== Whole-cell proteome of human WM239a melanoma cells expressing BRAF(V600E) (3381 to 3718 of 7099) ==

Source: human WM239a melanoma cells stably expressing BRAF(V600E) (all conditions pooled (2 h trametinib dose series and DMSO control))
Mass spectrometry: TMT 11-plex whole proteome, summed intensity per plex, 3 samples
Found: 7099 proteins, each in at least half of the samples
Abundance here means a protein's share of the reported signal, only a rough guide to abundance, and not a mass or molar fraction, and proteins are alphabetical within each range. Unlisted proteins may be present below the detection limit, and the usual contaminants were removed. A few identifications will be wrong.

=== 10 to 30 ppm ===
gene,protein
AACS,Acetoacetyl-CoA synthetase
AAGAB,Alpha- and gamma-adaptin-binding protein p34
ABI1,Abl interactor 1
ACADSB,"Short/branched chain specific acyl-CoA dehydrogenase, mitochondrial"
ACP2,Lysosomal acid phosphatase
ACYP1,Acylphosphatase-1
ADGRG6,Adhesion G-protein coupled receptor G6
AFF4,AF4/FMR2 family member 4
AGPAT5,1-acyl-sn-glycerol-3-phosphate acyltransferase epsilon
AKT1S1,Proline-rich AKT1 substrate 1
AMDHD2,N-acetylglucosamine-6-phosphate deacetylase
AP3S1,AP-3 complex subunit sigma-1
AP3S2,AP-3 complex subunit sigma-2
ARAP3,"Arf-GAP with Rho-GAP domain, ANK repeat and PH domain-containing protein 3"
ARFGEF1,Brefeldin A-inhibited guanine nucleotide-exchange protein 1
ARFIP2,Arfaptin-2
ARHGAP45,Rho GTPase-activating protein 45
ARHGDIB,Rho GDP-dissociation inhibitor 2
ARHGEF12,Rho guanine nucleotide exchange factor 12
ARL8A,ADP-ribosylation factor-like protein 8A
ARMC1,Armadillo repeat-containing protein 1
ATP5MJ,"ATP synthase F(0) complex subunit j, mitochondrial"
ATPAF1,ATP synthase mitochondrial F1 complex assembly factor 1
BAIAP2,BAR/IMD domain-containing adapter protein 2
BUD31,Protein BUD31 homolog
C12orf57,Protein C10
C8orf33,UPF0488 protein C8orf33
CALCOCO2,Calcium-binding and coiled-coil domain-containing protein 2
CAP2,Adenylyl cyclase-associated protein 2
CCDC88A,Girdin
CCN2,CCN family member 2
CCNK,Cyclin-K
CCS,Copper chaperone for superoxide dismutase
CDK2AP1/CDK2AP2,Cyclin-dependent kinase 2-associated protein 1
CDK7,Cyclin-dependent kinase 7
CEP131,Centrosomal protein of 131 kDa
CEP97,Centrosomal protein of 97 kDa
CFDP1,Craniofacial development protein 1
CHAF1A,Chromatin assembly factor 1 subunit A
CKS1B,Cyclin-dependent kinases regulatory subunit 1
CLEC3B,Tetranectin
CLN5,Bis(monoacylglycero)phosphate synthase CLN5
CLPTM1L,Lipid scramblase CLPTM1L
CNPY3,Protein canopy homolog 3
COIL,Coilin
COL6A1,Collagen alpha-1(VI) chain
COPS7B,COP9 signalosome complex subunit 7b
COQ9,"Ubiquinone biosynthesis protein COQ9, mitochondrial"
CRYZL1,Quinone oxidoreductase-like protein 1
CSNK1G3,Casein kinase I isoform gamma-3
CWC15,Spliceosome-associated protein CWC15 homolog
CXorf38,Uncharacterized protein CXorf38
DCXR,L-xylulose reductase
DDX28,Probable ATP-dependent RNA helicase DDX28
DDX31,ATP-dependent DNA helicase DDX31
DDX49,Probable ATP-dependent RNA helicase DDX49
DDX50,ATP-dependent RNA helicase DDX50
DDX55,ATP-dependent RNA helicase DDX55
DECR2,"Peroxisomal 2,4-dienoyl-CoA reductase [(3E)-enoyl-CoA-producing]"
DGUOK,"Deoxyguanosine kinase, mitochondrial"
DHX37,Probable ATP-dependent RNA helicase DHX37
DHX8,ATP-dependent RNA helicase DHX8
DLGAP5,Disks large-associated protein 5
DNAJC11,DnaJ homolog subfamily C member 11
DNPH1,5-hydroxymethyl-dUMP N-hydrolase
DOCK1,Dedicator of cytokinesis protein 1
DPH6,Diphthine--ammonia ligase
DRAP1,Dr1-associated corepressor
DUS3L,tRNA-dihydrouridine(47) synthase [NAD(P)(+)]-like
DUSP12,Dual specificity protein phosphatase 12
ECE1,Endothelin-converting enzyme 1
EED,Polycomb protein EED
EEFSEC,Selenocysteine-specific elongation factor
EFL1,Elongation factor-like GTPase 1
EHHADH,Peroxisomal bifunctional enzyme
EIF4E2,Eukaryotic translation initiation factor 4E type 2
EIPR1,EARP and GARP complex-interacting protein 1
EPN1,Epsin-1
EXOSC1,Exosome complex component CSL4
EXOSC5,Exosome complex component RRP46
EXT2,Exostosin-2
FAM120B,Constitutive coactivator of peroxisome proliferator-activated receptor gamma
FAM50B,Protein FAM50B
FCRLA,Fc receptor-like A
FKBP5,Peptidyl-prolyl cis-trans isomerase FKBP5
FLRT3,Leucine-rich repeat transmembrane protein FLRT3
FN3KRP,Ketosamine-3-kinase
FNBP1,Formin-binding protein 1
FOSL1,Fos-related antigen 1
GALNT1,Polypeptide N-acetylgalactosaminyltransferase 1
GALNT7,N-acetylgalactosaminyltransferase 7
GATC,"Glutamyl-tRNA(Gln) amidotransferase subunit C, mitochondrial"
GCC1,GRIP and coiled-coil domain-containing protein 1
GCSH,"Glycine cleavage system H protein, mitochondrial"
GGPS1,Geranylgeranyl pyrophosphate synthase
GINS4,DNA replication complex GINS protein SLD5
GLRX5,"Glutaredoxin-related protein 5, mitochondrial"
GNPAT,Dihydroxyacetone phosphate acyltransferase
GOLGA7,Golgin subfamily A member 7
GON7,EKC/KEOPS complex subunit GON7
GOSR1,Golgi SNAP receptor complex member 1
GOSR2,Golgi SNAP receptor complex member 2
GPAT4,Glycerol-3-phosphate acyltransferase 4
GPATCH8,G patch domain-containing protein 8
GPRIN1,G protein-regulated inducer of neurite outgrowth 1
GTF2E1,General transcription factor IIE subunit 1
GTF2H1,General transcription factor IIH subunit 1
GTPBP1,GTP-binding protein 1
GUK1,Guanylate kinase
HACD2,Very-long-chain (3R)-3-hydroxyacyl-CoA dehydratase 2
HAX1,HCLS1-associated protein X-1
HDAC6,Protein deacetylase HDAC6
HDDC2,5'-deoxynucleotidase HDDC2
HDGFL3,Hepatoma-derived growth factor-related protein 3
HS2ST1,Heparan sulfate 2-O-sulfotransferase 1
IER3IP1,Immediate early response 3-interacting protein 1
IFIT5,Interferon-induced protein with tetratricopeptide repeats 5
IFT25,Intraflagellar transport protein 25 homolog
INTS13,Integrator complex subunit 13
JAM3,Junctional adhesion molecule C
KANK2,KN motif and ankyrin repeat domain-containing protein 2
KIAA0319L,Dyslexia-associated protein KIAA0319-like protein
KIAA1143,Uncharacterized protein KIAA1143
KIF1B,Kinesin-like protein KIF1B
KIFBP,KIF-binding protein
LEO1,RNA polymerase-associated protein LEO1
LIN28B,Protein lin-28 homolog B
LMAN2L,VIP36-like protein
LRATD2,Protein LRATD2
LRCH1,Leucine-rich repeat and calponin homology domain-containing protein 1
LRCH4,Leucine-rich repeat and calponin homology domain-containing protein 4
LSM1,U6 snRNA-associated Sm-like protein LSm1
LTV1,Protein LTV1 homolog
LUC7L,Putative RNA-binding protein Luc7-like 1
LZTFL1,Leucine zipper transcription factor-like protein 1
MAGED1,Melanoma-associated antigen D1
MAN1B1,"Endoplasmic reticulum mannosyl-oligosaccharide 1,2-alpha-mannosidase"
MARS2,"Methionine--tRNA ligase, mitochondrial"
MAX,Protein max
MBD2,Methyl-CpG-binding domain protein 2
MBOAT7,Membrane-bound acylglycerophosphatidylinositol O-acyltransferase MBOAT7
MCCC1,"Methylcrotonoyl-CoA carboxylase subunit alpha, mitochondrial"
MECR,"Enoyl-[acyl-carrier-protein] reductase, mitochondrial"
MED1,Mediator of RNA polymerase II transcription subunit 1
MED14,Mediator of RNA polymerase II transcription subunit 14
MED17,Mediator of RNA polymerase II transcription subunit 17
METTL1,tRNA (guanine-N(7)-)-methyltransferase
MIA2,Melanoma inhibitory activity protein 2
MICALL1,MICAL-like protein 1
MIEN1,Migration and invasion enhancer 1
MIX23,Protein MIX23
MLH1,DNA mismatch repair protein Mlh1
MLPH,Melanophilin
MORF4L1,Mortality factor 4-like protein 1
MPP1,55 kDa erythrocyte membrane protein
MRPL16,Large ribosomal subunit protein uL16m
MRPL17,Large ribosomal subunit protein bL17m
MRPL18,Large ribosomal subunit protein uL18m
MRPL23,Large ribosomal subunit protein uL23m
MRPL30,Large ribosomal subunit protein uL30m
MRPL34,Large ribosomal subunit protein bL34m
MRPL43,Large ribosomal subunit protein mL43
MRPL57,Large ribosomal subunit protein mL63
MRPS14,Small ribosomal subunit protein uS14m
MRPS18A,Large ribosomal subunit protein mL66
MRPS24,Small ribosomal subunit protein uS3m
MRPS33,Small ribosomal subunit protein mS33
MTERF3,"Transcription termination factor 3, mitochondrial"
MTMR6,"Phosphatidylinositol-3,5-bisphosphate 3-phosphatase MTMR6"
MTX3,Metaxin-3
MVD,Diphosphomevalonate decarboxylase
MYO1D,Unconventional myosin-Id
NAA35,"N-alpha-acetyltransferase 35, NatC auxiliary subunit"
NAGA,Alpha-N-acetylgalactosaminidase
NAXD,ATP-dependent (S)-NAD(P)H-hydrate dehydratase
NBN,Nibrin
NCK1,SH2/SH3 adapter protein NCK1
NDC1,Nucleoporin NDC1
NDE1,Nuclear distribution protein nudE homolog 1
NDUFA3,NADH dehydrogenase [ubiquinone] 1 alpha subcomplex subunit 3
NDUFAB1,"Acyl carrier protein, mitochondrial"
NDUFB8,"NADH dehydrogenase [ubiquinone] 1 beta subcomplex subunit 8, mitochondrial"
NECAP2,Adaptin ear-binding coat-associated protein 2
NEU1,Sialidase-1
NFIC,Nuclear factor 1 C-type
NHSL1,NHS-like protein 1
NOC4L,Nucleolar complex protein 4 homolog
NT5C,"5'(3')-deoxyribonucleotidase, cytosolic type"
NUBP1,Cytosolic Fe-S cluster assembly factor NUBP1
NUDT15,Nucleotide triphosphate diphosphatase NUDT15
NUDT2,Bis(5'-nucleosyl)-tetraphosphatase [asymmetrical]
NUMB,Protein numb homolog
NUP210,Nuclear pore membrane glycoprotein 210
NUSAP1,Nucleolar and spindle-associated protein 1
ORC2,Origin recognition complex subunit 2
OVCA2,Esterase OVCA2
P2RX7,P2X purinoceptor 7
PANK4,4'-phosphopantetheine phosphatase
PARVB,Beta-parvin
PBXIP1,Pre-B-cell leukemia transcription factor-interacting protein 1
PCLAF,PCNA-associated factor
PDCD4,Programmed cell death protein 4
PDPK1/PDPK2P,3-phosphoinositide-dependent protein kinase 1
PFKFB2,"6-phosphofructo-2-kinase/fructose-2,6-bisphosphatase 2"
PHF3,PHD finger protein 3
PIKFYVE,1-phosphatidylinositol 3-phosphate 5-kinase
PKN2,Serine/threonine-protein kinase N2
PLCB3,"1-phosphatidylinositol 4,5-bisphosphate phosphodiesterase beta-3"
PLEKHA5,Pleckstrin homology domain-containing family A member 5
POFUT2,GDP-fucose protein O-fucosyltransferase 2
POGLUT2,Protein O-glucosyltransferase 2
POLD2,DNA polymerase delta subunit 2
POLD3,DNA polymerase delta subunit 3
POLR2H,"DNA-directed RNA polymerases I, II, and III subunit RPABC3"
POLR3C,DNA-directed RNA polymerase III subunit RPC3
POMP,Proteasome maturation protein
PPM1B,Protein phosphatase 1B
PPP2R1B,Serine/threonine-protein phosphatase 2A 65 kDa regulatory subunit A beta isoform
PRAF2,PRA1 family protein 2
PRC1,Protein regulator of cytokinesis 1
PRORP,Mitochondrial ribonuclease P catalytic subunit
PRPF38A,Pre-mRNA-splicing factor 38A
PRRC2B,Protein PRRC2B
PSMG3,Proteasome assembly chaperone 3
QNG1,Queuosine 5'-phosphate N-glycosylase/hydrolase
QRSL1,"Glutamyl-tRNA(Gln) amidotransferase subunit A, mitochondrial"
QTRT2,Queuine tRNA-ribosyltransferase accessory subunit 2
RAB22A,Ras-related protein Rab-22A
RAB9A,Ras-related protein Rab-9A
RABEP2,Rab GTPase-binding effector protein 2
RAMAC,RNA guanine-N7 methyltransferase activating subunit
RAVER1,Ribonucleoprotein PTB-binding 1
RCL1,RNA 3'-terminal phosphate cyclase-like protein
RDH14,Retinol dehydrogenase 14
RELCH,RAB11-binding protein RELCH
RFK,Riboflavin kinase
RHOT2,Mitochondrial Rho GTPase 2
RIC8A,Chaperone Ric-8A
RIMOC1,RAB7A-interacting MON1-CCZ1 complex subunit 1
RIOK1,Serine/threonine-protein kinase RIO1
RMC1,Regulator of MON1-CCZ1 complex
RNASEH2B,Ribonuclease H2 subunit B
RNF14,E3 ubiquitin-protein ligase RNF14
RNF2,E3 ubiquitin-protein ligase RING2
RNF214,RING finger protein 214
RPAP1,RNA polymerase II-associated protein 1
RPL37,Large ribosomal subunit protein eL37
RPRD1A,Regulation of nuclear pre-mRNA domain-containing protein 1A
RRP9,U3 small nucleolar RNA-interacting protein 2
RSBN1L,Lysine-specific demethylase RSBN1L
SCAMP4,Secretory carrier-associated membrane protein 4
SCO1,"Protein SCO1 homolog, mitochondrial"
SCO2,"Protein SCO2 homolog, mitochondrial"
SDF4,45 kDa calcium-binding protein
SEC11C,Signal peptidase complex catalytic subunit SEC11C
SEMA4C,Semaphorin-4C
SENP3,Sentrin-specific protease 3
SEPHS1,"Selenide, water dikinase 1"
SH3BP4,SH3 domain-binding protein 4
SIGMAR1,Sigma non-opioid intracellular receptor 1
SIPA1,Signal-induced proliferation-associated protein 1
SLAIN2,SLAIN motif-containing protein 2
SLC12A4,Solute carrier family 12 member 4
SLC25A15,Mitochondrial ornithine transporter 1
SLC25A20,Mitochondrial carnitine/acylcarnitine carrier protein
SLC25A32,Solute carrier family 25 member 32
SLC26A2,Sulfate transporter
SLC30A1,Proton-coupled zinc antiporter SLC30A1
SLC39A10,Zinc transporter ZIP10
SLC4A1AP,Kanadaptin
SLC4A2,Anion exchange protein 2
SLC5A6,Sodium-dependent multivitamin transporter
SLFN11,Schlafen family member 11
SMAD4,Mothers against decapentaplegic homolog 4
SMG8,Nonsense-mediated mRNA decay factor SMG8
SNF8,Vacuolar-sorting protein SNF8
SNRPF,Small nuclear ribonucleoprotein F
SOX6,Transcription factor SOX-6
SPAG7,Sperm-associated antigen 7
SPC24,Kinetochore protein Spc24
SPEN,Msx2-interacting protein
SQLE,Squalene monooxygenase
SREK1,Splicing regulatory glutamine/lysine-rich protein 1
SRP19,Signal recognition particle 19 kDa protein
STARD13,StAR-related lipid transfer protein 13
STAU2,Double-stranded RNA-binding protein Staufen homolog 2
STX4,Syntaxin-4
STX5,Syntaxin-5
TAOK2,Serine/threonine-protein kinase TAO2
TARBP2,RISC-loading complex subunit TARBP2
TBC1D23,TBC1 domain family member 23
TBC1D9B,TBC1 domain family member 9B
TBXAS1,Thromboxane-A synthase
THADA,tRNA (32-2'-O)-methyltransferase regulator THADA
THEM6,Protein THEM6
THOC6,THO complex subunit 6
TJP2,Tight junction protein 2
TMCO1,Calcium load-activated calcium channel
TMEM245,Transmembrane protein 245
TMEM97,Sigma intracellular receptor 2
TRADD,Tumor necrosis factor receptor type 1-associated DEATH domain protein
TRAPPC3,Trafficking protein particle complex subunit 3
TRAPPC8,Trafficking protein particle complex subunit 8
TRIM26,Tripartite motif-containing protein 26
TRIP6,Thyroid receptor-interacting protein 6
TRMT1,tRNA (guanine(26)-N(2))-dimethyltransferase
TRUB1,Pseudouridylate synthase TRUB1
TSC2,Tuberin
TSPAN4,Tetraspanin-4
TUBGCP3,Gamma-tubulin complex component 3
TUSC3,Dolichyl-diphosphooligosaccharide--protein glycosyltransferase subunit TUSC3
UBE2A,Ubiquitin-conjugating enzyme E2 A
UBE2G2,Ubiquitin-conjugating enzyme E2 G2
UBE2T,Ubiquitin-conjugating enzyme E2 T
UBE4B,Ubiquitin conjugation factor E4 B
URB1,Nucleolar pre-ribosomal-associated protein 1
USE1,Vesicle transport protein USE1
USP16,Ubiquitin carboxyl-terminal hydrolase 16
USP34,Ubiquitin carboxyl-terminal hydrolase 34
VCX2/VCX3A/VCX/…,Variable charge X-linked protein 2
VKORC1,Vitamin K epoxide reductase complex subunit 1
VMA21,Vacuolar ATPase assembly integral membrane protein VMA21
VPS11,Vacuolar protein sorting-associated protein 11 homolog
VPS35L,VPS35 endosomal protein-sorting factor-like
VPS52,Vacuolar protein sorting-associated protein 52 homolog
VRK2,Serine/threonine-protein kinase VRK2
WDR7,WD repeat-containing protein 7
WDR70,WD repeat-containing protein 70
WIPF1,WAS/WASL-interacting protein family member 1
WRNIP1,ATPase WRNIP1
XPR1,Solute carrier family 53 member 1
YIPF3,Protein YIPF3
YRDC,Threonylcarbamoyl-AMP synthase
ZC3HC1,Zinc finger C3HC-type protein 1
ZFC3H1,Zinc finger C3H1 domain-containing protein
ZFP91,E3 ubiquitin-protein ligase ZFP91
ZFPL1,Zinc finger protein-like 1
ZNHIT6,Box C/D snoRNA protein 1